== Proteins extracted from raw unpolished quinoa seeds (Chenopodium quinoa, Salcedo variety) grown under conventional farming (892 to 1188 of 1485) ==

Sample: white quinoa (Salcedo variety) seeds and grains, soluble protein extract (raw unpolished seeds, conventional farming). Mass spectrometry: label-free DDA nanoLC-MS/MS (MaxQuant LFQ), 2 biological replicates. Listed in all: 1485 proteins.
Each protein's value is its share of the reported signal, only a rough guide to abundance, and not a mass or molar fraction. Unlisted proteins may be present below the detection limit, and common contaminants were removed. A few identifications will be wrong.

892. XP_021736828.1 – heat shock 70 kDa protein 14-like — 79 ppm
893. XP_021736717.1 – phospholipase D alpha 1-like — 79 ppm
894. XP_021748560.1 – 30S ribosomal protein S13, chloroplastic — 79 ppm
895. XP_021740248.1 – protein EXORDIUM-like — 78 ppm
896. XP_021718938.1 – 1-deoxy-D-xylulose 5-phosphate reductoisomerase, chloroplastic-like — 78 ppm
897. XP_021744265.1 – 40S ribosomal protein Sa-2-like — 78 ppm, found in 1 of 2
898. XP_021763531.1 – ultraviolet-B receptor UVR8-like — 78 ppm
899. XP_021731588.1 – glycine-rich RNA-binding, abscisic acid-inducible protein-like — 78 ppm
900. XP_021730967.1 – spermatogenesis-associated protein 20-like isoform X2 — 78 ppm
901. XP_021720808.1 – protein TOC75-3, chloroplastic — 78 ppm
902. XP_021769666.1 – ubiquitin-activating enzyme E1 2-like — 77 ppm
903. XP_021717039.1 – acetyl-coenzyme A carboxylase carboxyl transferase subunit alpha, chloroplastic-like — 77 ppm
904. XP_021738605.1 – cyclase-associated protein 1-like — 77 ppm
905. XP_021762403.1 – NADH dehydrogenase [ubiquinone] 1 alpha subcomplex subunit 6-like — 77 ppm
906. XP_021768396.1 – diphosphomevalonate decarboxylase MVD2, peroxisomal-like — 76 ppm
907. XP_021763443.1 – probable 6-phosphogluconolactonase 4, chloroplastic — 76 ppm
908. XP_021737444.1 – 2-hydroxyacyl-CoA lyase-like — 76 ppm
909. XP_021760482.1 – uncharacterized protein LOC110725301 — 76 ppm
910. XP_021746771.1 – ribonuclease 1-like — 76 ppm
911. XP_021762013.1 – nucleoside diphosphate kinase 2, chloroplastic — 75 ppm
912. XP_021774806.1 – 2-isopropylmalate synthase A-like isoform X1 — 75 ppm
913. XP_021759066.1 – glycerophosphodiester phosphodiesterase GDPDL3-like — 75 ppm
914. XP_021762739.1 – glyoxylate/succinic semialdehyde reductase 1-like — 75 ppm
915. XP_021738455.1 – acetylornithine aminotransferase, mitochondrial-like — 75 ppm
916. XP_021731590.1 – glycine-rich RNA-binding, abscisic acid-inducible protein-like — 74 ppm
917. XP_021766004.1 – COP9 signalosome complex subunit 4 — 74 ppm
918. XP_021733122.1 – protein mago nashi homolog 2 — 74 ppm
919. XP_021758277.1 – uricase-2 isozyme 2-like — 74 ppm
920. XP_021726487.1 – auxin-repressed 12.5 kDa protein-like — 74 ppm
921. XP_021738298.1 – 40S ribosomal protein S5 — 74 ppm
922. XP_021753098.1 – glycine-rich protein 2-like — 74 ppm
923. XP_021723619.1 – peroxisomal fatty acid beta-oxidation multifunctional protein AIM1-like — 73 ppm
924. XP_021749621.1 – peptidyl-prolyl cis-trans isomerase FKBP62-like — 73 ppm
925. XP_021756446.1 – 10 kDa chaperonin 1, chloroplastic-like — 73 ppm
926. XP_021761968.1 – protein EXPORTIN 1A isoform X2 — 73 ppm
927. XP_021713941.1 – angio-associated migratory cell protein-like isoform X2 — 73 ppm
928. XP_021736693.1 – pre-mRNA-processing-splicing factor 8A-like — 73 ppm
929. XP_021768267.1 – 2-alkenal reductase (NADP(+)-dependent)-like — 73 ppm
930. XP_021744112.1 – uncharacterized protein LOC110710157 — 73 ppm
931. XP_021722171.1 – NADH dehydrogenase [ubiquinone] 1 alpha subcomplex subunit 9, mitochondrial-like — 73 ppm
932. XP_021757019.1 – probable mitochondrial-processing peptidase subunit beta, mitochondrial — 72 ppm
933. XP_021728344.1 – protein disulfide isomerase-like 1-4 — 72 ppm
934. XP_021753533.1 – coatomer subunit alpha-1-like — 72 ppm
935. XP_021764854.1 – ras-related protein RABB1c-like — 72 ppm
936. XP_021730387.1 – desiccation-related protein PCC13-62-like — 72 ppm
937. XP_021730758.1 – translin-like — 72 ppm
938. XP_021773782.1 – eukaryotic translation initiation factor 3 subunit D-like — 72 ppm
939. XP_021763880.1 – pyruvate dehydrogenase E1 component subunit beta-3, chloroplastic-like — 71 ppm
940. XP_021715446.1 – cytosolic enolase 3-like — 71 ppm
941. XP_021719243.1 – reticulon-4-interacting protein 1, mitochondrial-like — 71 ppm
942. XP_021736657.1 – uncharacterized protein LOC110703209 — 71 ppm
943. XP_021760732.1 – protein transport protein SEC13 homolog B — 71 ppm
944. XP_021757388.1 – cysteine desulfurase, mitochondrial-like — 71 ppm
945. XP_021720588.1 – dihydroneopterin aldolase 2-like — 71 ppm
946. XP_021775512.1 – protein EARLY-RESPONSIVE TO DEHYDRATION 7, chloroplastic-like — 71 ppm
947. XP_021752907.1 – valine--tRNA ligase, mitochondrial 1-like — 71 ppm
948. XP_021741751.1 – methyl-CpG-binding domain-containing protein 11-like — 70 ppm
949. XP_021761855.1 – 26S proteasome regulatory subunit 7 — 70 ppm
950. XP_021753080.1 – protein EARLY-RESPONSIVE TO DEHYDRATION 7, chloroplastic-like — 70 ppm
951. XP_021729007.1 – uncharacterized protein LOC110696048 — 70 ppm
952. XP_021774459.1 – uncharacterized protein LOC110738385 — 69 ppm
953. XP_021755146.1 – non-specific phospholipase C4-like — 69 ppm
954. XP_021772066.1 – 3-oxo-Delta(4,5)-steroid 5-beta-reductase-like — 69 ppm
955. XP_021754120.1 – osmotin-like protein OSML13 — 69 ppm
956. XP_021732837.1 – UDP-D-apiose/UDP-D-xylose synthase 2-like — 69 ppm
957. XP_021769265.1 – uncharacterized protein LOC110733513 — 69 ppm
958. XP_021716806.1 – ubiquitin-activating enzyme E1 1-like isoform X2 — 68 ppm
959. XP_021720606.1 – ubiquitin carboxyl-terminal hydrolase 12 — 68 ppm
960. XP_021721152.1 – prohibitin-3, mitochondrial-like — 68 ppm
961. XP_021727027.1 – 2-methylene-furan-3-one reductase-like — 68 ppm
962. XP_021752375.1 – quinone oxidoreductase-like protein 2 homolog — 68 ppm
963. XP_021774134.1 – peptidyl-prolyl cis-trans isomerase FKBP12-like — 68 ppm, found in 1 of 2
964. XP_021744093.1 – RNA-binding KH domain-containing protein PEPPER-like — 68 ppm
965. XP_021723256.1 – uncharacterized protein LOC110690692 isoform X2 — 68 ppm
966. XP_021772956.1 – mitochondrial Rho GTPase 1-like — 68 ppm
967. XP_021740545.1 – late embryogenesis abundant protein D-29-like — 67 ppm
968. XP_021774418.1 – diaminopimelate epimerase, chloroplastic-like — 67 ppm
969. XP_021760411.1 – patellin-3-like — 67 ppm
970. XP_021744581.1 – putative methyltransferase DDB_G0268948 — 67 ppm
971. XP_021719971.1 – 4-hydroxyphenylpyruvate dioxygenase-like — 67 ppm
972. XP_021753309.1 – uncharacterized protein LOC110718724 isoform X1 — 67 ppm
973. XP_021745020.1 – heterogeneous nuclear ribonucleoprotein 1-like — 67 ppm
974. XP_021743161.1 – pyruvate kinase 1, cytosolic-like — 67 ppm
975. XP_021774285.1 – probable enoyl-CoA hydratase 1, peroxisomal — 67 ppm
976. XP_021763231.1 – fumarate hydratase 1, mitochondrial — 67 ppm
977. XP_021772229.1 – protein transport protein Sec61 subunit alpha-like — 66 ppm
978. XP_021759786.1 – E3 ubiquitin-protein ligase UPL2-like — 66 ppm
979. XP_021762194.1 – non-specific lipid-transfer protein-like 1 — 66 ppm, found in 1 of 2
980. XP_021773810.1 – succinate dehydrogenase subunit 5, mitochondrial-like — 66 ppm
981. XP_021774530.1 – cell division cycle protein 48 homolog — 66 ppm
982. XP_021775430.1 – heat shock factor-binding protein 1-like — 66 ppm
983. XP_021720511.1 – coatomer subunit zeta-3-like — 65 ppm
984. XP_021714926.1 – transcription factor Pur-alpha 1-like — 65 ppm
985. XP_021733866.1 – 11S globulin seed storage protein 2-like — 65 ppm
986. XP_021773041.1 – superoxide dismutase — 65 ppm
987. YP_009380255.1 – ribosomal protein S19 (chloroplast) — 65 ppm
988. XP_021717651.1 – DNA damage-binding protein 1-like — 65 ppm
989. XP_021772001.1 – histidinol dehydrogenase, chloroplastic-like isoform X2 — 65 ppm
990. XP_021735803.1 – puromycin-sensitive aminopeptidase-like isoform X2 — 65 ppm
991. XP_021756574.1 – peptidyl-prolyl cis-trans isomerase E-like — 64 ppm
992. XP_021727941.1 – NADH dehydrogenase [ubiquinone] 1 beta subcomplex subunit 7-like — 64 ppm
993. XP_021724478.1 – heat shock protein 90-6, mitochondrial-like isoform X2 — 64 ppm
994. XP_021769235.1 – glycine cleavage system H protein 2, mitochondrial-like — 64 ppm
995. XP_021716558.1 – oligouridylate-binding protein 1B-like isoform X2 — 64 ppm, found in 1 of 2
996. XP_021724195.1 – probable calcium-binding protein CML49 — 64 ppm
997. XP_021735828.1 – glutamate--cysteine ligase, chloroplastic-like — 64 ppm
998. XP_021776017.1 – ubiquitin carboxyl-terminal hydrolase 13-like isoform X2 — 63 ppm
999. XP_021756490.1 – sm-like protein LSM8 — 63 ppm
1000. XP_021734434.1 – probable UDP-arabinopyranose mutase 5 isoform X1 — 63 ppm
1001. XP_021715143.1 – caffeic acid 3-O-methyltransferase-like — 63 ppm
1002. XP_021754863.1 – thioredoxin M-type, chloroplastic-like isoform X2 — 63 ppm
1003. XP_021745013.1 – signal recognition particle subunit SRP72-like — 63 ppm
1004. XP_021752218.1 – methylenetetrahydrofolate reductase 2-like — 63 ppm
1005. XP_021748193.1 – uncharacterized protein LOC110714040 — 63 ppm
1006. XP_021758167.1 – transcription initiation factor TFIID subunit 15b-like — 63 ppm
1007. XP_021746389.1 – DExH-box ATP-dependent RNA helicase DExH12-like — 62 ppm
1008. XP_021733119.1 – uncharacterized protein LOC110699935 — 62 ppm
1009. XP_021756244.1 – NADH dehydrogenase [ubiquinone] 1 alpha subcomplex subunit 2-like — 62 ppm, found in 1 of 2
1010. XP_021719798.1 – cysteine proteinase inhibitor 1-like — 62 ppm
1011. XP_021745442.1 – 40S ribosomal protein S11-3 — 62 ppm
1012. XP_021753302.1 – uncharacterized protein LOC110718718 — 62 ppm, found in 1 of 2
1013. XP_021751184.1 – glutaredoxin-C4-like — 62 ppm, found in 1 of 2
1014. XP_021771245.1 – actin-depolymerizing factor 4 — 62 ppm
1015. XP_021723029.1 – pyruvate dehydrogenase E1 component subunit beta-1, mitochondrial-like — 61 ppm
1016. XP_021753647.1 – mRNA-capping enzyme-like isoform X2 — 61 ppm, found in 1 of 2
1017. XP_021733768.1 – ATPase 11, plasma membrane-type — 61 ppm
1018. XP_021765116.1 – oxalate--CoA ligase-like — 61 ppm
1019. XP_021734260.1 – 10 kDa chaperonin, mitochondrial-like — 60 ppm
1020. XP_021713795.1 – mitochondrial import receptor subunit TOM20-like — 60 ppm
1021. XP_021773866.1 – universal stress protein A-like protein — 60 ppm
1022. YP_009561123.1 – cytochrome c oxidase subunit 2 (mitochondrion) — 60 ppm, found in 1 of 2
1023. XP_021740468.1 – quinone oxidoreductase PIG3-like — 60 ppm
1024. XP_021762284.1 – V-type proton ATPase subunit d2 — 60 ppm
1025. XP_021776507.1 – calmodulin-7-like — 60 ppm
1026. XP_021764504.1 – far upstream element-binding protein 1-like — 60 ppm
1027. XP_021741066.1 – eukaryotic translation initiation factor 3 subunit E-like — 59 ppm
1028. XP_021730563.1 – glutaredoxin-C2-like — 59 ppm
1029. XP_021726765.1 – reticulon-like protein B6 — 59 ppm
1030. XP_021756695.1 – 3-oxoacyl-[acyl-carrier-protein] synthase II, chloroplastic-like — 59 ppm
1031. YP_009380252.1 – ribosomal protein L16 (chloroplast) — 59 ppm
1032. XP_021773171.1 – argininosuccinate lyase, chloroplastic-like — 59 ppm
1033. XP_021773022.1 – bifunctional 3-dehydroquinate dehydratase/shikimate dehydrogenase, chloroplastic-like — 59 ppm
1034. XP_021726000.1 – ubiquitin carboxyl-terminal hydrolase 14-like isoform X1 — 59 ppm
1035. XP_021763715.1 – UDP-sulfoquinovose synthase, chloroplastic — 59 ppm
1036. XP_021744100.1 – omega-amidase, chloroplastic-like — 59 ppm
1037. XP_021733975.1 – ATP synthase subunit gamma, mitochondrial-like — 59 ppm
1038. XP_021762126.1 – serine/arginine-rich splicing factor RSZ22A-like — 59 ppm
1039. XP_021718411.1 – UDP-glucose 6-dehydrogenase 4-like — 58 ppm
1040. XP_021747484.1 – ATP-dependent 6-phosphofructokinase 2-like — 58 ppm
1041. XP_021759527.1 – adenine phosphoribosyltransferase 1-like — 58 ppm
1042. XP_021771547.1 – peroxidase 12-like — 58 ppm
1043. XP_021740577.1 – monothiol glutaredoxin-S17-like — 58 ppm
1044. XP_021761330.1 – malate dehydrogenase — 58 ppm
1045. XP_021760375.1 – eukaryotic translation initiation factor 1A — 58 ppm
1046. XP_021740746.1 – farnesyl pyrophosphate synthase 1-like — 58 ppm
1047. XP_021751527.1 – citrate synthase, mitochondrial-like — 58 ppm
1048. XP_021759390.1 – beta-glucosidase 12-like — 58 ppm, found in 1 of 2
1049. XP_021719844.1 – ankyrin repeat domain-containing protein 2B-like — 57 ppm
1050. XP_021716468.1 – nucleosome assembly protein 1 — 57 ppm
1051. XP_021762676.1 – late embryogenesis abundant protein D-34-like — 57 ppm
1052. XP_021732021.1 – probable inactive nicotinamidase At3g16190 — 57 ppm
1053. XP_021741280.1 – uncharacterized protein LOC110707565 — 57 ppm
1054. XP_021756986.1 – ATP-citrate synthase alpha chain protein 2 — 57 ppm
1055. XP_021775947.1 – malate synthase, glyoxysomal-like — 57 ppm
1056. XP_021756230.1 – splicing factor 3B subunit 1-like — 57 ppm
1057. XP_021733102.1 – 50S ribosomal protein L13, chloroplastic-like — 57 ppm
1058. XP_021720912.1 – actin-depolymerizing factor 2 — 57 ppm, found in 1 of 2
1059. XP_021769120.1 – 60S ribosomal protein L35a-3 — 56 ppm, found in 1 of 2
1060. XP_021753326.1 – caffeoyl-CoA O-methyltransferase 5-like — 56 ppm
1061. XP_021730309.1 – eukaryotic translation initiation factor-like — 56 ppm
1062. XP_021776251.1 – fructose-1,6-bisphosphatase, chloroplastic-like — 56 ppm
1063. XP_021756733.1 – eukaryotic translation initiation factor 3 subunit K-like — 56 ppm
1064. XP_021716097.1 – signal recognition particle subunit SRP68-like — 56 ppm
1065. XP_021754178.1 – dihydroxy-acid dehydratase, chloroplastic-like — 56 ppm
1066. XP_021768098.1 – ATP synthase subunit epsilon, mitochondrial — 55 ppm, found in 1 of 2
1067. XP_021760754.1 – zinc finger BED domain-containing protein DAYSLEEPER-like — 55 ppm
1068. XP_021719279.1 – uncharacterized protein LOC110686963 — 55 ppm, found in 1 of 2
1069. XP_021756423.1 – dolichyl-diphosphooligosaccharide--protein glycosyltransferase subunit 2-like — 55 ppm
1070. XP_021761899.1 – coatomer subunit beta-1-like — 55 ppm
1071. XP_021752958.1 – metallothionein-like protein 4B — 55 ppm
1072. XP_021716749.1 – ferredoxin, root R-B2-like — 54 ppm, found in 1 of 2
1073. XP_021720249.1 – ubiquinone biosynthesis monooxygenase COQ6, mitochondrial-like — 54 ppm
1074. XP_021736105.1 – ribonuclease TUDOR 2-like — 54 ppm, found in 1 of 2
1075. XP_021758447.1 – aldose 1-epimerase-like — 54 ppm
1076. XP_021746742.1 – glutamate--glyoxylate aminotransferase 2-like — 54 ppm
1077. XP_021762619.1 – 40S ribosomal protein S5-like — 54 ppm
1078. XP_021721638.1 – activator of 90 kDa heat shock protein ATPase homolog — 54 ppm, found in 1 of 2
1079. XP_021769104.1 – 17.8 kDa class I heat shock protein-like — 54 ppm
1080. XP_021754108.1 – DEAD-box ATP-dependent RNA helicase 8-like — 54 ppm
1081. XP_021729294.1 – uncharacterized protein LOC110696308 — 54 ppm
1082. XP_021721419.1 – KH domain-containing protein At4g18375-like — 54 ppm
1083. XP_021764222.1 – glutamate synthase 1 — 53 ppm
1084. XP_021720994.1 – gamma-interferon-inducible lysosomal thiol reductase-like isoform X3 — 53 ppm, found in 1 of 2
1085. XP_021747973.1 – serine/threonine-protein phosphatase PP2A-2 catalytic subunit — 53 ppm
1086. XP_021719301.1 – probable protein phosphatase 2C 39 isoform X2 — 53 ppm, found in 1 of 2
1087. XP_021722090.1 – flagellar radial spoke protein 5-like isoform X1 — 53 ppm
1088. XP_021763151.1 – phenylalanine--tRNA ligase beta subunit, cytoplasmic-like — 52 ppm
1089. XP_021765891.1 – protein transport protein SEC23-like — 52 ppm
1090. XP_021765385.1 – NADH dehydrogenase [ubiquinone] 1 alpha subcomplex subunit 8-A-like — 52 ppm
1091. XP_021766030.1 – apoptosis inhibitor 5-like protein API5 — 52 ppm
1092. XP_021762788.1 – glutamate--tRNA ligase, cytoplasmic-like — 52 ppm
1093. XP_021764666.1 – heme-binding protein 2-like — 52 ppm, found in 1 of 2
1094. XP_021750280.1 – alpha-aminoadipic semialdehyde synthase-like — 52 ppm
1095. XP_021766818.1 – 1-aminocyclopropane-1-carboxylate oxidase-like — 52 ppm
1096. XP_021731829.1 – 26.5 kDa heat shock protein, mitochondrial-like — 52 ppm
1097. XP_021757554.1 – monodehydroascorbate reductase 5, mitochondrial-like — 51 ppm
1098. XP_021717724.1 – proteasome subunit alpha type-5-like — 51 ppm
1099. XP_021739038.1 – far upstream element-binding protein 1-like — 51 ppm
1100. XP_021770287.1 – stem-specific protein TSJT1-like — 51 ppm
1101. XP_021768818.1 – biotin carboxyl carrier protein of acetyl-CoA carboxylase 1, chloroplastic-like — 51 ppm
1102. XP_021753283.1 – aminoacylase-1-like isoform X3 — 51 ppm
1103. XP_021751842.1 – endo-1,3 — 51 ppm
1104. XP_021772718.1 – protein ILITYHIA-like — 51 ppm
1105. XP_021726274.1 – DAG protein, chloroplastic-like — 51 ppm
1106. XP_021775645.1 – ADP,ATP carrier protein-like — 51 ppm
1107. XP_021714381.1 – putative oxidoreductase TDA3 — 51 ppm
1108. XP_021722979.1 – uncharacterized protein LOC110690451 isoform X1 — 51 ppm
1109. XP_021738599.1 – coatomer subunit gamma-like — 51 ppm
1110. XP_021730097.1 – uncharacterized protein LOC110697064 isoform X4 — 50 ppm
1111. XP_021765139.1 – V-type proton ATPase subunit C-like — 50 ppm
1112. XP_021773774.1 – ubiquitin-conjugating enzyme E2 35 — 50 ppm
1113. XP_021746432.1 – tyrosine--tRNA ligase 1, cytoplasmic-like — 50 ppm
1114. XP_021748267.1 – uracil phosphoribosyltransferase-like — 50 ppm
1115. XP_021759953.1 – nascent polypeptide-associated complex subunit beta-like — 50 ppm, found in 1 of 2
1116. XP_021726132.1 – vesicle-fusing ATPase-like — 50 ppm
1117. XP_021730920.1 – probable phosphoribosylformylglycinamidine synthase, chloroplastic/mitochondrial — 49 ppm
1118. XP_021768408.1 – uncharacterized protein LOC110732728 — 49 ppm
1119. XP_021750503.1 – laccase-15-like — 49 ppm
1120. XP_021759352.1 – actin-related protein 4-like — 49 ppm
1121. XP_021748152.1 – RAN GTPase-activating protein 2-like — 49 ppm
1122. XP_021752374.1 – eukaryotic translation initiation factor 2 subunit 3, X-linked-like — 49 ppm, found in 1 of 2
1123. XP_021760938.1 – basic blue protein-like — 49 ppm, found in 1 of 2
1124. XP_021741571.1 – 3-hydroxyisobutyryl-CoA hydrolase-like protein 3, mitochondrial isoform X1 — 49 ppm
1125. XP_021754795.1 – 50S ribosomal protein L24, chloroplastic-like — 49 ppm, found in 1 of 2
1126. XP_021764767.1 – alanine--tRNA ligase-like — 49 ppm
1127. XP_021761656.1 – tubulin alpha-2 chain-like — 49 ppm
1128. XP_021765357.1 – hexokinase-2-like — 48 ppm, found in 1 of 2
1129. XP_021746821.1 – uncharacterized protein LOC110712656 — 48 ppm, found in 1 of 2
1130. XP_021770320.1 – aldose 1-epimerase-like isoform X1 — 48 ppm
1131. XP_021745916.1 – 4-alpha-glucanotransferase DPE2-like — 48 ppm
1132. XP_021769203.1 – UPF0160 protein-like — 48 ppm
1133. XP_021749254.1 – peamaclein-like — 48 ppm
1134. XP_021752922.1 – uncharacterized protein LOC110718394 — 48 ppm
1135. XP_021766022.1 – PLAT domain-containing protein 3-like — 48 ppm, found in 1 of 2
1136. XP_021718729.1 – serpin-ZX-like — 48 ppm, found in 1 of 2
1137. XP_021718430.1 – nodulin-related protein 1-like — 48 ppm
1138. XP_021715425.1 – mitochondrial import inner membrane translocase subunit TIM10-like — 48 ppm
1139. XP_021759563.1 – glutathione S-transferase 2-like — 48 ppm
1140. XP_021752817.1 – RNA-binding protein Musashi homolog 2-like — 48 ppm, found in 1 of 2
1141. XP_021717796.1 – pyrophosphate--fructose 6-phosphate 1-phosphotransferase subunit alpha — 48 ppm, found in 1 of 2
1142. XP_021743786.1 – serine hydroxymethyltransferase 2, mitochondrial — 47 ppm
1143. XP_021761178.1 – small nuclear ribonucleoprotein E-like — 47 ppm, found in 1 of 2
1144. XP_021722500.1 – acyl-coenzyme A oxidase 3, peroxisomal-like isoform X1 — 47 ppm, found in 1 of 2
1145. XP_021767567.1 – chorismate synthase 1, chloroplastic-like isoform X2 — 47 ppm
1146. XP_021756956.1 – late embryogenesis abundant protein D-29-like — 47 ppm
1147. XP_021759725.1 – delta-aminolevulinic acid dehydratase, chloroplastic — 47 ppm
1148. XP_021776485.1 – succinate dehydrogenase [ubiquinone] iron-sulfur subunit 2, mitochondrial-like — 47 ppm
1149. XP_021772382.1 – uncharacterized protein LOC110736472 — 47 ppm, found in 1 of 2
1150. XP_021757810.1 – 3-isopropylmalate dehydratase small subunit 3-like — 47 ppm, found in 1 of 2
1151. XP_021765334.1 – V-type proton ATPase subunit G 1-like — 46 ppm, found in 1 of 2
1152. XP_021738650.1 – diaminopimelate decarboxylase 2, chloroplastic-like — 46 ppm
1153. XP_021751473.1 – cullin-associated NEDD8-dissociated protein 1-like — 46 ppm
1154. XP_021717201.1 – peptide methionine sulfoxide reductase B5-like — 46 ppm
1155. XP_021722624.1 – uncharacterized protein LOC110690106 — 46 ppm
1156. XP_021741030.1 – uncharacterized protein At5g39570-like — 46 ppm
1157. XP_021771981.1 – zinc finger CCCH domain-containing protein 14-like — 46 ppm
1158. XP_021742345.1 – inosine-5-monophosphate dehydrogenase 1-like — 46 ppm, found in 1 of 2
1159. XP_021772281.1 – stearoyl-[acyl-carrier-protein] 9-desaturase, chloroplastic-like — 46 ppm
1160. XP_021743659.1 – universal stress protein PHOS34-like — 46 ppm, found in 1 of 2
1161. XP_021756514.1 – L-ascorbate oxidase homolog — 46 ppm
1162. XP_021765265.1 – peptidyl-prolyl cis-trans isomerase Pin1-like — 46 ppm, found in 1 of 2
1163. XP_021770974.1 – glutathione S-transferase DHAR3, chloroplastic-like — 46 ppm
1164. XP_021750644.1 – F-box/kelch-repeat protein At3g23880-like — 46 ppm
1165. XP_021738565.1 – phospholipase A-2-activating protein-like — 45 ppm
1166. XP_021737903.1 – probable acetyltransferase NATA1-like — 45 ppm
1167. XP_021768679.1 – heat shock 70 kDa protein 17-like — 45 ppm, found in 1 of 2
1168. XP_021766190.1 – uncharacterized protein LOC110730679 — 45 ppm
1169. XP_021775535.1 – peroxisomal 2,4-dienoyl-CoA reductase-like isoform X2 — 45 ppm
1170. XP_021776189.1 – cytochrome c-like — 44 ppm
1171. XP_021749637.1 – serine hydroxymethyltransferase 3, chloroplastic-like isoform X2 — 44 ppm
1172. XP_021727268.1 – phosphoglucomutase, cytoplasmic — 44 ppm
1173. XP_021727030.1 – carbonic anhydrase 2-like isoform X2 — 44 ppm
1174. XP_021766887.1 – eukaryotic translation initiation factor 2 subunit beta-like — 44 ppm, found in 1 of 2
1175. XP_021732896.1 – heat shock 70 kDa protein 8-like — 44 ppm
1176. XP_021733311.1 – methyl-CpG-binding domain-containing protein 4-like — 44 ppm, found in 1 of 2
1177. XP_021760134.1 – RNA-binding protein CP29B, chloroplastic-like — 44 ppm
1178. XP_021731035.1 – DNA-directed RNA polymerases II, IV and V subunit 3-like — 44 ppm
1179. XP_021740796.1 – enhancer of mRNA-decapping protein 4-like — 44 ppm
1180. XP_021723744.1 – uncharacterized protein LOC110691131 — 43 ppm, found in 1 of 2
1181. YP_009561104.1 – ATP synthase subunit 8 (mitochondrion) — 43 ppm
1182. XP_021736801.1 – N-terminal acetyltransferase A complex auxiliary subunit NAA15-like — 43 ppm
1183. XP_021771944.1 – DNA-directed RNA polymerases II, IV and V subunit 8B-like — 43 ppm
1184. XP_021741865.1 – 40S ribosomal protein S11-like — 43 ppm, found in 1 of 2
1185. XP_021774551.1 – small heat shock protein, chloroplastic-like — 43 ppm
1186. XP_021760719.1 – bifunctional purple acid phosphatase 26-like — 43 ppm
1187. XP_021769048.1 – tropinone reductase homolog At5g06060-like — 43 ppm, found in 1 of 2
1188. XP_021768030.1 – 50S ribosomal protein L19, chloroplastic-like — 43 ppm, found in 1 of 2